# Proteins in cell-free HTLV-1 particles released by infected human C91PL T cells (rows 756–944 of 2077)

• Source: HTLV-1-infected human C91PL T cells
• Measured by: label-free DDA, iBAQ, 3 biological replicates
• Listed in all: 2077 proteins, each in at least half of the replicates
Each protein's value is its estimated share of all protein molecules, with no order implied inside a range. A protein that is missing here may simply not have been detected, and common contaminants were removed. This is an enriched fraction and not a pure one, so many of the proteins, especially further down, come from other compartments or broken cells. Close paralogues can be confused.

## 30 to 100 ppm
symbol,protein name,organism
AARS1,"Alanine--tRNA ligase, cytoplasmic",Homo sapiens
ABCG2,Broad substrate specificity ATP-binding cassette transporter ABCG2,Homo sapiens
ABI1,Abl interactor 1,Homo sapiens
ADSS2,Adenylosuccinate synthetase isozyme 2,Homo sapiens
AK3,"GTP:AMP phosphotransferase AK3, mitochondrial",Homo sapiens
AKR1B10,Aldo-keto reductase family 1 member B10,Homo sapiens
ALDH16A1,Aldehyde dehydrogenase family 16 member A1,Homo sapiens
ALDOB,Fructose-bisphosphate aldolase B,Homo sapiens
AP2A2,AP-2 complex subunit alpha-2,Homo sapiens
ARL1,ADP-ribosylation factor-like protein 1,Homo sapiens
ARPC5,Actin-related protein 2/3 complex subunit 5,Homo sapiens
ASNS,Asparagine synthetase [glutamine-hydrolyzing],Homo sapiens
ATP5PO,"ATP synthase peripheral stalk subunit OSCP, mitochondrial",Homo sapiens
ATP6V0D2,V-type proton ATPase subunit d 2,Homo sapiens
ATRN,Attractin,Homo sapiens
AUP1,Lipid droplet-regulating VLDL assembly factor AUP1,Homo sapiens
BAIAP2,BAR/IMD domain-containing adapter protein 2,Homo sapiens
BANF1,Barrier-to-autointegration factor,Homo sapiens
BAX,Apoptosis regulator BAX,Homo sapiens
BCAT2,"Branched-chain-amino-acid aminotransferase, mitochondrial",Homo sapiens
BIN1,Myc box-dependent-interacting protein 1,Homo sapiens
BTF3,Transcription factor BTF3,Homo sapiens
BZW1,eIF5-mimic protein 2,Homo sapiens
C16orf54,Transmembrane protein C16orf54,Homo sapiens
C3,Complement C3,Homo sapiens
CACNG1,Voltage-dependent calcium channel gamma-1 subunit,Homo sapiens
CADM1,Cell adhesion molecule 1,Homo sapiens
CARHSP1,Calcium-regulated heat-stable protein 1,Homo sapiens
CBR1,Carbonyl reductase [NADPH] 1,Homo sapiens
CBX3,Chromobox protein homolog 3,Homo sapiens
COL1A2,Collagen alpha-2(I) chain,Homo sapiens
CORO1C,Coronin-1C,Homo sapiens
CP,Ceruloplasmin,Homo sapiens
CPNE8,Copine-8,Homo sapiens
CROCC,Rootletin,Homo sapiens
CTBP1,C-terminal-binding protein 1,Homo sapiens
CTDSP1/CTDSPL,Carboxy-terminal domain RNA polymerase II polypeptide A small phosphatase 1,Homo sapiens
CTSD,Cathepsin D,Homo sapiens
CXCL13,C-X-C motif chemokine 13,Homo sapiens
CYB5A,Cytochrome b5,Homo sapiens
DDX3X,ATP-dependent RNA helicase DDX3X,Homo sapiens
DNAJB1,DnaJ homolog subfamily B member 1,Homo sapiens
DNAJB11,DnaJ homolog subfamily B member 11,Homo sapiens
DNM2,Dynamin-2,Homo sapiens
DNPH1,5-hydroxymethyl-dUMP N-hydrolase,Homo sapiens
DSTN,Destrin,Homo sapiens
DTD1,D-aminoacyl-tRNA deacylase 1,Homo sapiens
ECH1,"Delta(3,5)-Delta(2,4)-dienoyl-CoA isomerase, mitochondrial",Homo sapiens
EIF4A3,Eukaryotic initiation factor 4A-III,Homo sapiens
EIF5,Eukaryotic translation initiation factor 5,Homo sapiens
ELAVL1,ELAV-like protein 1,Homo sapiens
EML2,Echinoderm microtubule-associated protein-like 2,Homo sapiens
ERGIC1,Endoplasmic reticulum-Golgi intermediate compartment protein 1,Homo sapiens
ERO1A,ERO1-like protein alpha,Homo sapiens
ESYT1,Extended synaptotagmin-1,Homo sapiens
FLOT1,Flotillin-1,Homo sapiens
GDAP1,Ganglioside-induced differentiation-associated protein 1,Homo sapiens
GFPT1,Glutamine--fructose-6-phosphate aminotransferase [isomerizing] 1,Homo sapiens
GGH,Gamma-glutamyl hydrolase,Homo sapiens
GSPT2,Eukaryotic peptide chain release factor GTP-binding subunit ERF3B,Homo sapiens
GSTM2,Glutathione S-transferase Mu 2,Homo sapiens
GSTO1,Glutathione S-transferase omega-1,Homo sapiens
H2BC21,Histone H2B type 2-E,Homo sapiens
HK1,Hexokinase-1,Homo sapiens
HMGB2,High mobility group protein B2,Homo sapiens
HNRNPD,Heterogeneous nuclear ribonucleoprotein D0,Homo sapiens
HNRNPM,Heterogeneous nuclear ribonucleoprotein M,Homo sapiens
IGFBP2,Insulin-like growth factor-binding protein 2,Homo sapiens
IMMT,MICOS complex subunit MIC60,Homo sapiens
IMPDH2,Inosine-5'-monophosphate dehydrogenase 2,Homo sapiens
ISG15,Ubiquitin-like protein ISG15,Homo sapiens
ITGA6,Integrin alpha-6,Homo sapiens
JAM2,Junctional adhesion molecule B,Homo sapiens
KATNAL2,Katanin p60 ATPase-containing subunit A-like 2,Homo sapiens
LAMTOR1,Ragulator complex protein LAMTOR1,Homo sapiens
LAMTOR3,Ragulator complex protein LAMTOR3,Homo sapiens
LAP3,Cytosol aminopeptidase,Homo sapiens
LCP2,Lymphocyte cytosolic protein 2,Homo sapiens
LIN7C,Protein lin-7 homolog C,Homo sapiens
LMAN2,Vesicular integral-membrane protein VIP36,Homo sapiens
LMO7,LIM domain only protein 7,Homo sapiens
LRPPRC,"Leucine-rich PPR motif-containing protein, mitochondrial",Homo sapiens
LYN,Tyrosine-protein kinase Lyn,Homo sapiens
LYPLA1,Acyl-protein thioesterase 1,Homo sapiens
MAPRE2,Microtubule-associated protein RP/EB family member 2,Homo sapiens
MAT2A,S-adenosylmethionine synthase isoform type-2,Homo sapiens
MGLL,Monoglyceride lipase,Homo sapiens
MITD1,MIT domain-containing protein 1,Homo sapiens
MOB3A,MOB kinase activator 3A,Homo sapiens
MPST,3-mercaptopyruvate sulfurtransferase,Homo sapiens
MPZL1,Myelin protein zero-like protein 1,Homo sapiens
MRPS22,Small ribosomal subunit protein mS22,Homo sapiens
MRPS9,Small ribosomal subunit protein uS9m,Homo sapiens
MTAP,S-methyl-5'-thioadenosine phosphorylase,Homo sapiens
NAGK,N-acetyl-D-glucosamine kinase,Homo sapiens
NAP1L4,Nucleosome assembly protein 1-like 4,Homo sapiens
NCAM1,Neural cell adhesion molecule 1,Homo sapiens
NDUFA2,NADH dehydrogenase [ubiquinone] 1 alpha subcomplex subunit 2,Homo sapiens
NDUFS1,"NADH-ubiquinone oxidoreductase 75 kDa subunit, mitochondrial",Homo sapiens
NDUFS3,"NADH dehydrogenase [ubiquinone] iron-sulfur protein 3, mitochondrial",Homo sapiens
NME1,Nucleoside diphosphate kinase A,Homo sapiens
NPTN,Neuroplastin,Homo sapiens
NUDC,Nuclear migration protein nudC,Homo sapiens
NUDT21,Cleavage and polyadenylation specificity factor subunit 5,Homo sapiens
OSTF1,Osteoclast-stimulating factor 1,Homo sapiens
OXSR1,Serine/threonine-protein kinase OSR1,Homo sapiens
PA2G4,Proliferation-associated protein 2G4,Homo sapiens
PABPC4,Polyadenylate-binding protein 4,Homo sapiens
PAFAH1B3,Platelet-activating factor acetylhydrolase IB subunit alpha1,Homo sapiens
PALS2,Protein PALS2,Homo sapiens
PCP4,Calmodulin regulator protein PCP4,Homo sapiens
PDCD5,Programmed cell death protein 5,Homo sapiens
PGAM5,"Serine/threonine-protein phosphatase PGAM5, mitochondrial",Homo sapiens
PGLYRP2,N-acetylmuramoyl-L-alanine amidase,Homo sapiens
PGM1,Phosphoglucomutase-1,Homo sapiens
PIP4K2A,Phosphatidylinositol 5-phosphate 4-kinase type-2 alpha,Homo sapiens
PLCG1,"1-phosphatidylinositol 4,5-bisphosphate phosphodiesterase gamma-1",Homo sapiens
PLPP1,Phospholipid phosphatase 1,Homo sapiens
PLXNA1,Plexin-A1,Homo sapiens
PNP,Purine nucleoside phosphorylase,Homo sapiens
PPIF,"Peptidyl-prolyl cis-trans isomerase F, mitochondrial",Homo sapiens
PPIP5K2,Inositol hexakisphosphate and diphosphoinositol-pentakisphosphate kinase 2,Homo sapiens
PPP1R7,Protein phosphatase 1 regulatory subunit 7,Homo sapiens
PPP3CA,Protein phosphatase 3 catalytic subunit alpha,Homo sapiens
PRC1,Protein regulator of cytokinesis 1,Homo sapiens
PRKCSH,Glucosidase 2 subunit beta,Homo sapiens
PRKRA,Interferon-inducible double-stranded RNA-dependent protein kinase activator A,Homo sapiens
PRMT1,Protein arginine N-methyltransferase 1,Homo sapiens
PRPF19,Pre-mRNA-processing factor 19,Homo sapiens
PRPS1,Ribose-phosphate pyrophosphokinase 1,Homo sapiens
prt,Protease,Human T-cell leukemia virus type I
PSMB1,Proteasome subunit beta type-1,Homo sapiens
PSMC5,26S proteasome regulatory subunit 8,Homo sapiens
PSMD5,26S proteasome non-ATPase regulatory subunit 5,Homo sapiens
PTK7,Inactive tyrosine-protein kinase 7,Homo sapiens
PTPN6,Tyrosine-protein phosphatase non-receptor type 6,Homo sapiens
PTPRA,Receptor-type tyrosine-protein phosphatase alpha,Homo sapiens
PYGB,"Glycogen phosphorylase, brain form",Homo sapiens
RAB4A,Ras-related protein Rab-4A,Homo sapiens
RALB,Ras-related protein Ral-B,Homo sapiens
RARS1,"Arginine--tRNA ligase, cytoplasmic",Homo sapiens
RCC2,Protein RCC2,Homo sapiens
RECQL,ATP-dependent DNA helicase Q1,Homo sapiens
RHOC,Rho-related GTP-binding protein RhoC,Homo sapiens
RNF11,RING finger protein 11,Homo sapiens
RPA2,Replication protein A 32 kDa subunit,Homo sapiens
RRAS,Ras-related protein R-Ras,Homo sapiens
RRM2,Ribonucleoside-diphosphate reductase subunit M2,Homo sapiens
RSL1D1,Ribosomal L1 domain-containing protein 1,Homo sapiens
SCAMP1,Secretory carrier-associated membrane protein 1,Homo sapiens
SCAMP4,Secretory carrier-associated membrane protein 4,Homo sapiens
SCFD1,Sec1 family domain-containing protein 1,Homo sapiens
SERPINE1,Plasminogen activator inhibitor 1,Homo sapiens
SET/SETSIP,Protein SET,Homo sapiens
SFXN3,Sideroflexin-3,Homo sapiens
SLC1A3,Excitatory amino acid transporter 1,Homo sapiens
SLC25A1,"Tricarboxylate transport protein, mitochondrial",Homo sapiens
SLC25A3,Solute carrier family 25 member 3,Homo sapiens
SLC2A6,"Solute carrier family 2, facilitated glucose transporter member 6",Homo sapiens
SLC30A1,Proton-coupled zinc antiporter SLC30A1,Homo sapiens
SLC44A2,Choline transporter-like protein 2,Homo sapiens
SLC7A6,Y+L amino acid transporter 2,Homo sapiens
SNX9,Sorting nexin-9,Homo sapiens
SPP2,Secreted phosphoprotein 24,Homo sapiens
SRGAP2/SRGAP2C/SRGAP2B,SLIT-ROBO Rho GTPase-activating protein 2,Homo sapiens
STMN1,Stathmin,Homo sapiens
SUCLA2,"Succinate--CoA ligase [ADP-forming] subunit beta, mitochondrial",Homo sapiens
SYPL1,Synaptophysin-like protein 1,Homo sapiens
TACO1,Translational activator of cytochrome c oxidase 1,Homo sapiens
TMED2,Transmembrane emp24 domain-containing protein 2,Homo sapiens
TMEM109,Voltage-gated monoatomic cation channel TMEM109,Homo sapiens
TNFRSF10B,Tumor necrosis factor receptor superfamily member 10B,Homo sapiens
TNPO1,Transportin-1,Homo sapiens
TOMM20,Mitochondrial import receptor subunit TOM20 homolog,Homo sapiens
TPP2,Tripeptidyl-peptidase 2,Homo sapiens
TRA2B,Transformer-2 protein homolog beta,Homo sapiens
TSPAN7,Tetraspanin-7,Homo sapiens
TUBB3,Tubulin beta-3 chain,Homo sapiens
TYK2,Non-receptor tyrosine-protein kinase TYK2,Homo sapiens
UBE2I,SUMO-conjugating enzyme UBC9,Homo sapiens
UBE2K,Ubiquitin-conjugating enzyme E2 K,Homo sapiens
UCK2,Uridine-cytidine kinase 2,Homo sapiens
UGP2,UTP--glucose-1-phosphate uridylyltransferase,Homo sapiens
VCAM1,Vascular cell adhesion protein 1,Homo sapiens
VPS25,Vacuolar protein-sorting-associated protein 25,Homo sapiens
VPS29,Vacuolar protein sorting-associated protein 29,Homo sapiens
VPS35,Vacuolar protein sorting-associated protein 35,Homo sapiens
XPO1,Exportin-1,Homo sapiens
XRCC6,X-ray repair cross-complementing protein 6,Homo sapiens